## C4B63_20g153 – Delta-1-pyrroline-5-carboxylate synthase, Trypanosoma cruzi

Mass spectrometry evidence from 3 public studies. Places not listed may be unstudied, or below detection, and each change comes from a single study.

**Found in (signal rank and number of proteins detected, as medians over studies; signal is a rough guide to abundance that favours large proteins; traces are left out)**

• cultured cells	no. 120 of 3200 (1 study)
• cultured cells (Trypanosoma cruzi with Rattus norvegicus)	no. 140 of 3100 (1 study)
• trypomastigotes	no. 290 of 2300 (1 study)

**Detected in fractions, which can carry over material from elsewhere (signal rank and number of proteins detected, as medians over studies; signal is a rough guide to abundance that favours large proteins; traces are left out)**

• cultured cells, soluble fraction	no. 89 of 2000 (1 study)